== Homo sapiens TPD52 – Tumor protein D52 (entries 1 to 276 of 830) ==

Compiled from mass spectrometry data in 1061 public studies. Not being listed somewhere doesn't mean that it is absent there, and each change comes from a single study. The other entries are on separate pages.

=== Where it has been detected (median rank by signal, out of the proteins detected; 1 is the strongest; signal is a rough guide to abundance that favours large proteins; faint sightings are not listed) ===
  TT cells  #60 of 8100 (1 study)
  SK-BR-3 cells  #110 of 5600 (3 studies, 28 to 140)
  COR-L24 cells  #130 of 8500 (1 study)
  intestine  #77 of 2200 (1 study)
  jejunal enterocytes  #140 of 6200 (1 study)
  jejunal mucosa  #160 of 6400 (1 study)
  prostate cancer organoids  #230 of 7100 (1 study)
  pancreatic islets  #210 of 5200 (2 studies, 84 to 330)
  jejunum  #38 of 160 (1 study)
  HCC1937 cells  #200 of 4100 (1 study)
  NCI-H660 cells  #330 of 9500 (1 study)
  KMS-34 cells  #250 of 4700 (1 study)
  motor cortex  #230 of 3000 (1 study)
  epithelial cells  #240 of 2900 (1 study)
  B-ALL cells  #190 of 1800 (1 study)
  PeTa cells  #300 of 3700 (1 study)
  MM.1S cells  #380 of 5400 (7 studies, 160 to 2000)
  JSQ-3 cells  #300 of 3300 (1 study)
  AMO-1 cells  #330 of 3900 (2 studies, 290 to 370)
  WaGa cells (Homo sapiens with Merkel cell polyomavirus)  #350 of 4200 (1 study)
  iPSC-derived retinal pigment epithelium  #490 of 7600 (1 study)
  articular chondrocytes  #480 of 7200 (1 study)
  bile duct  #390 of 4600 (1 study)
  H4 neuroglioma cells  #340 of 3500 (1 study)
  jejunal enteroids  #480 of 6700 (1 study)
  451Lu cells  #370 of 4000 (1 study)
  SEM cells  #540 of 8100 (1 study)
  luminal progenitor cells  #460 of 5800 (1 study)
  LS180 cells  #640 of 11000 (1 study)
  MDA-MB-415 cells  #400 of 4000 (1 study)
  duodenum  #230 of 1300 (2 studies, 160 to 300)
  VCaP cells  #500 of 6300 (2 studies, 480 to 530)
  SCC61 cells  #370 of 3300 (1 study)
  stem cell-derived islets  #440 of 4700 (1 study)
  bone marrow plasma cells  #460 of 4900 (2 studies, 130 to 780)
  outer foreskin  #160 of 600 (1 study)
  Panc 10.05 cells  #490 of 5500 (1 study)
  inner foreskin  #160 of 580 (1 study)
  D283 Med cells  #660 of 9600 (1 study)
  H441 cells  #610 of 7600 (3 studies, 410 to 670)
  cancer cell lines  #570 of 6600 (1 study)
  T-ALL cells  #330 of 2100 (1 study)
  ileum  #430 of 3500 (1 study)
  GP2d cells  #570 of 6200 (1 study)
  LP-1 cells  #660 of 8100 (1 study)
  HCC827 cells  #500 of 4500 (2 studies, 410 to 600)
  retinal pigment epithelium  #640 of 7100 (1 study)
  T24 cells  #610 of 6100 (2 studies, 510 to 710)
  intestinal organoid monolayers (Homo sapiens with microbial community)  #640 of 6300 (1 study)
  MKL-1 cells (Homo sapiens with Merkel cell polyomavirus)  #500 of 3900 (1 study)
  Jurkat cells  #570 of 5000 (18 studies, middle half 440 to 840)
  hepatocyte-like cells  #460 of 3300 (1 study)
  rectal cancer  #510 of 4000 (1 study)
  NCI-H929 cells  #770 of 8500 (1 study)
  pancreatic ductal adenocarcinoma xenograft (Homo sapiens with Mus musculus)  #440 of 2800 (1 study)
  BeWo b30 cells  #540 of 4000 (1 study)
  NCI-H2030 cells  #650 of 5600 (2 studies, 560 to 730)
  exocrine pancreas  #660 of 5800 (2 studies, 550 to 770)
  hippocampus  #560 of 4100 (4 studies, 460 to 1800)
  buccal epithelial cells  #190 of 440 (1 study)
  MFM223 and MDA-MB-231 cells  #750 of 6900 (1 study)
  OE19 cells  #520 of 3200 (1 study)
  OPM-2 cells  #840 of 8100 (1 study)
  amygdala  #390 of 1700 (1 study)
  H1299 cells  #810 of 7300 (3 studies, 700 to 990)
  RPMI-8226 cells  #750 of 6200 (2 studies, 660 to 850)
  SU.86.86 cells  #860 of 7900 (1 study)
  KURAMOCHI cells  #690 of 5100 (1 study)
  2-cell embryo  #750 of 6100 (1 study)
  EGI-1 cells  #750 of 5800 (1 study)
  MDA-MB-436 cells  #400 of 1600 (1 study)
  trophectoderm-like cells  #920 of 8600 (1 study)
  nasal secretions  #370 of 1400 (1 study)
  Huh7 cells (Homo sapiens with Poliovirus)  #420 of 1800 (1 study)
  SK-OV-3 cells  #590 of 3400 (6 studies, 170 to 1600)
  PANC-1 and stellate cell co-culture  #470 of 2200 (1 study)
  LNCaP cells  #780 of 6000 (7 studies, 360 to 1200)
  patient-derived tumoroids  #830 of 6600 (1 study)
  PC-3 cells  #780 of 5800 (8 studies, middle half 580 to 1100)
  temporal cortex  #710 of 4800 (2 studies, 680 to 730)
  chorionic villus  #260 of 680 (1 study)
  HCT-15 cells  #790 of 5900 (2 studies, 290 to 1300)
  colon cancer cells  #800 of 6100 (1 study)
  germinal vesicle oocytes  #800 of 6000 (1 study)
  MCF7-TR cells  #370 of 1300 (1 study)
  Ramos cells  #680 of 4300 (4 studies, 390 to 1300)
  Merkel cell carcinoma xenograft tumor (Homo sapiens with Mus musculus)  #1100 of 11000 (1 study)
  colorectal tumor  #660 of 4000 (5 studies, 350 to 2100)
  HUVEC-CS cells  #800 of 5900 (1 study)
  neural retina  #300 of 810 (1 study)
  SK-N-BE(2)-C cells  #720 of 4700 (1 study)
  MCF7 cells  #690 of 4200 (32 studies, middle half 540 to 1000)
  JJN-3 cells  #980 of 8400 (1 study)
  frontal cortex  #630 of 3500 (6 studies, 540 to 840)
  A1847 cells  #710 of 4400 (1 study)
  lymphoma cell lines  #1000 of 9100 (1 study)
  SQ20B cells  #610 of 3200 (1 study)
  MEG-01 cells  #930 of 7300 (2 studies, 650 to 1200)
  naive B cells  #620 of 3300 (2 studies, 600 to 650)
  pancreatic cancer cell lines  #640 of 3500 (1 study)
  temporal lobe  #670 of 3800 (1 study)
  low-grade serous ovarian carcinoma cell lines  #810 of 5500 (1 study)
  MDA-MB-468 cells  #820 of 5600 (5 studies, 710 to 1500)
  brainstem  #700 of 4000 (1 study)
  WM-266-4 cells  #550 of 2500 (1 study)
  tumor interstitial fluid  #530 of 2200 (1 study)
  hepatic progenitor cells  #650 of 3400 (1 study)
  skin organoid epidermis  #950 of 7100 (1 study)
  dentate gyrus  #790 of 4900 (1 study)
  OVCAR-8 cells  #880 of 6000 (3 studies, 720 to 980)
  Huh7 cells (Homo sapiens with Zika virus)  #480 of 1800 (1 study)
  SK-MEL-28 cells  #950 of 7000 (2 studies, 670 to 1200)
  DU145 cells  #900 of 6200 (2 studies, 720 to 1100)
  mammary xenograft tumor (Homo sapiens with Mus musculus)  #1000 of 8100 (1 study)
  small intestine epithelium  #340 of 890 (1 study)
  ABC-1 cells  #660 of 3300 (1 study)
  colon goblet cells  #950 of 6800 (1 study)
  SW1463 cells  #1100 of 8600 (1 study)
  SK-MEL-2 cells  #940 of 6600 (1 study)
  U251 cells  #850 of 5400 (3 studies, 730 to 1200)
  NCM460 cells  #430 of 1300 (1 study)
  SK-N-BE(2) cells  #880 of 5600 (1 study)
  tonsil  #700 of 3600 (2 studies, 490 to 920)
  RCC4 cells  #940 of 6300 (1 study)
  ascending colon  #570 of 2300 (1 study)
  paraganglioma  #700 of 3500 (1 study)
  tear fluid  #650 of 3000 (5 studies, 600 to 1000)
  colon organoids  #830 of 4800 (2 studies, 420 to 1200)
  ocular surface  #480 of 1600 (1 study)
  KYSE-270 cells  #1100 of 8300 (1 study)
  melanoma tumor  #630 of 2700 (1 study)
  NALM-6 cells  #1100 of 8100 (1 study)
  pancreatic β-like cell spheroids  #590 of 2400 (1 study)
  esophageal epithelium  #610 of 2500 (1 study)
  Panc-1 cells  #920 of 5600 (8 studies, middle half 770 to 1100)
  MOLT-4 cells  #920 of 5600 (2 studies, 610 to 1200)
  LNCaP AI cells  #1000 of 6700 (1 study)
  THP-1 cells (Homo sapiens with Mycobacterium marinum)  #680 of 3100 (1 study)
  tear fluid and conjunctival cells  #410 of 1100 (1 study)
  gastric cancer cell lines  #1100 of 7500 (1 study)
  vagina (microbial community with Homo sapiens)  #290 of 520 (1 study)
  LM3 cells  #920 of 5300 (1 study)
  Caki-2 cells  #580 of 2100 (2 studies, 440 to 720)
  SKOV3-IP1 cells  #1000 of 6300 (1 study)
  breast tumor  #820 of 4100 (7 studies, 310 to 2300)
  dorsolateral prefrontal cortex  #680 of 2800 (1 study)
  pancreatic tumor epithelium  #720 of 3200 (1 study)
  ALL-SIL cells  #740 of 3300 (1 study)
  bronchoalveolar lavage fluid  #570 of 2000 (1 study)
  SUP-T1 cells  #670 of 2700 (2 studies, 460 to 880)
  gingiva  #490 of 1400 (1 study)
  HT-29 cells  #1100 of 7500 (5 studies, 450 to 1700)
  DLD-1 cells  #850 of 4200 (8 studies, middle half 770 to 960)
  esophagus  #760 of 3400 (5 studies, 460 to 2000)
  iPSC-derived dopaminergic neurons  #1200 of 8800 (1 study)
  epidermis of skin equivalent  #800 of 3700 (1 study)
  cartilage chondrocytes  #730 of 3100 (1 study)
  H1975 cells  #720 of 3000 (1 study)
  RERF-LC-KJ cells  #750 of 3300 (1 study)
  KARPAS-45 cells  #770 of 3400 (1 study)
  SK-N-BE(2) cells (Homo sapiens with Human alphaherpesvirus 3)  #1000 of 5600 (1 study)
  UPMM2 cells  #730 of 3000 (1 study)
  alveolar type 2 epithelial cells  #680 of 2600 (1 study)
  OVCAR-3 cells  #1200 of 7300 (3 studies, 350 to 2100)
  BT-474 cells  #1000 of 5800 (4 studies, 470 to 1300)
  B cells  #600 of 2000 (1 study)
  HCT116 cells  #950 of 4900 (31 studies, middle half 740 to 1300)
  EBC-1 cells  #960 of 5000 (2 studies, 390 to 1500)
  ChiPS4 cells  #850 of 3900 (1 study)
  distal colon  #540 of 1600 (1 study)
  saliva  #470 of 1200 (1 study)
  A431 cells  #1100 of 6200 (4 studies, 520 to 3600)
  occipital cortex  #860 of 3800 (1 study)
  NIH:OVCAR-3 cells  #980 of 4900 (1 study)
  MOLT-16 cells  #810 of 3400 (1 study)
  colon mucosa  #860 of 3700 (4 studies, 540 to 1700)
  chronic lymphocytic leukemia cells  #870 of 3800 (3 studies, 850 to 1300)
  ovarian tumor  #1200 of 7300 (3 studies, 1000 to 1200)
  22Rv1 cells  #1000 of 5100 (9 studies, middle half 820 to 1100)
  NCI-H1568 cells  #1200 of 7200 (1 study)
  ovarian carcinoma  #960 of 4400 (1 study)
  colorectal cancer organoids  #980 of 4600 (4 studies, 710 to 1300)
  IGROV1 cells  #1000 of 5200 (1 study)
  A375R cells  #1100 of 5600 (1 study)
  endometrium  #920 of 4000 (1 study)
  OV81.2 cells  #1200 of 7200 (1 study)
  breast cell lines  #710 of 2300 (1 study)
  BE(2)-C cells  #1100 of 5400 (2 studies, 760 to 1400)
  T47D cells  #960 of 4300 (8 studies, middle half 800 to 1000)
  medulla oblongata  #800 of 2900 (1 study)
  intestinal organoids  #510 of 1200 (2 studies, 320 to 700)
  Huh-7 Lunet cells  #770 of 2700 (1 study)
  UMRC-2 cells  #730 of 2400 (1 study)
  middle temporal gyrus  #850 of 3200 (1 study)
  Huh7 cells (Homo sapiens with Dengue virus)  #640 of 1800 (1 study)
  parietal cortex  #910 of 3700 (1 study)
  ECRF24 cells  #860 of 3300 (1 study)
  colon  #900 of 3600 (8 studies, middle half 670 to 1300)
  P12-ICHIKAWA cells  #870 of 3300 (1 study)
  proximal colon  #600 of 1600 (1 study)
  SK-MEL-239 cells  #1000 of 4700 (1 study)
  mobilized peripheral blood CD34+ cells  #1400 of 8300 (1 study)
  white matter  #770 of 2600 (5 studies, 580 to 2000)
  melanoma  #1300 of 7400 (2 studies, 900 to 1700)
  glomeruli  #960 of 4000 (2 studies, 590 to 1300)
  JHOC-5 cells  #1300 of 6900 (2 studies, 1200 to 1400)
  Patu-T cells  #800 of 2800 (1 study)
  H1944 cells  #790 of 2700 (1 study)
  terminal ileum  #600 of 1500 (1 study)
  NCI-H1975 cells  #1400 of 7900 (1 study)
  HGEK-16 gingival keratinocytes  #860 of 3100 (1 study)
  prostate cancer cells  #1300 of 7100 (3 studies, 830 to 2700)
  OVSAHO cells  #1100 of 5000 (1 study)
  head and neck squamous cell carcinoma tumor  #1500 of 9200 (1 study)
  peripheral blood mononuclear cells  #1200 of 6300 (3 studies, 1000 to 2300)
  HEK293A cells  #1000 of 4400 (1 study)
  trophoblast stem cells  #1100 of 5200 (2 studies, 890 to 1400)
  exocrine pancreas parenchyma  #780 of 2500 (1 study)
  RKO cells  #1100 of 5200 (7 studies, 250 to 2100)
  NBL-S cells  #980 of 3900 (1 study)
  SNU-C5 cells (Homo sapiens with Escherichia coli)  #1500 of 9100 (1 study)
  pancreatic duct-like organoids  #1100 of 5200 (2 studies, 740 to 1500)
  Flp-In 293 cells  #1400 of 7700 (1 study)
  enteroids  #1300 of 6300 (1 study)
  A549 cells  #1300 of 6200 (31 studies, middle half 900 to 1600)
  SNU-C5 cells  #1400 of 8000 (1 study)
  Huh7 cells  #1300 of 6900 (13 studies, middle half 770 to 1600)
  stratum corneum  #960 of 3500 (1 study)
  Ishikawa cells  #1200 of 5400 (2 studies, 1100 to 1300)
  colorectal adenoma  #1300 of 6300 (2 studies, 1100 to 1500)
  A549-ACE2 cells (Homo sapiens with Severe acute respiratory syndrome coronavirus 2)  #1200 of 5400 (2 studies)
  amnion  #750 of 2100 (1 study)
  LS1034 cells  #1500 of 7900 (1 study)
  Ewing sarcoma cells  #1400 of 7300 (1 study)
  pancreas  #840 of 2600 (5 studies, 300 to 1300)
  UPMM3 cells  #940 of 3200 (1 study)
  HCCLM3 cells  #1300 of 5800 (1 study)
  MelJuSo cells  #1400 of 6700 (1 study)
  Calu-3 cells (Homo sapiens with Severe acute respiratory syndrome coronavirus 2)  #1400 of 7400 (4 studies, 1200 to 2000)
  prostate tumor xenograft  #650 of 1500 (1 study)
  skin  #980 of 3400 (7 studies, 700 to 1300)
  A375 cells  #1300 of 5800 (13 studies, middle half 990 to 1600)
  A431/CCKBR cells  #1000 of 3500 (1 study)
  CaOV3 cells  #1200 of 5000 (1 study)
  intestinal epithelial cell monolayers  #1300 of 5500 (1 study)
  HBEC3-KT cells  #1200 of 4600 (1 study)
  A549-ACE2 cells  #1300 of 5400 (2 studies, 1200 to 1300)
  urinary bladder  #1200 of 4600 (1 study)
  hippocampal graft (Homo sapiens with Mus musculus)  #1500 of 7600 (1 study)
  lung tumor  #1100 of 4100 (4 studies, 910 to 1500)
  A549-ACE2 cells (Homo sapiens with Severe acute respiratory syndrome-related coronavirus)  #1300 of 5700 (1 study)
  sensorimotor cortex  #980 of 3200 (1 study)
  SW480 cells  #1400 of 6700 (8 studies, middle half 840 to 2100)
  H1792 cells  #940 of 2900 (1 study)
  HMy2.C1R cells  #1500 of 7700 (1 study)
  SU-DIPGXIII cells  #900 of 2600 (1 study)
  MCF10A cells  #1200 of 4500 (10 studies, middle half 1100 to 1600)
  spleen  #1000 of 3200 (1 study)
  ACHN cells  #1000 of 3400 (1 study)
  cultured breast cell line  #1500 of 6900 (1 study)
  BT-20 cells  #1400 of 6000 (2 studies, 370 to 2400)
  CD34+ hematopoietic stem/progenitor cells  #1500 of 7000 (1 study)
  iPSC-derived neurons  #1300 of 5600 (4 studies, 840 to 1700)
  bronchial epithelial cells  #1100 of 3700 (3 studies, 540 to 2300)
  HSB-2 cells  #1000 of 3300 (1 study)
  HGEK-16 gingival keratinocytes (Homo sapiens with Aggregatibacter aphrophilus with Aggregatibacter actinomycetemcomitans)  #1000 of 3300 (1 study)
  SNU-475 cells  #580 of 1000 (1 study)
  pancreatic tumor  #920 of 2600 (3 studies, 900 to 3500)
  HGEK-16 gingival keratinocytes (Homo sapiens with Aggregatibacter aphrophilus)  #1100 of 3300 (1 study)
  glioblastoma tumor  #1000 of 3100 (1 study)
  C1R cells  #870 of 2200 (1 study)
  Calu-3 cells  #1600 of 7400 (2 studies, 1300 to 1900)
  Huh7 xenograft tumor (Homo sapiens with Mus musculus)  #1200 of 4400 (1 study)
  PNT1A cells  #1300 of 5300 (1 study)
  kidney tubulointerstitium  #1500 of 6800 (1 study)
  HAP1 cells  #1600 of 7000 (10 studies, middle half 1100 to 2000)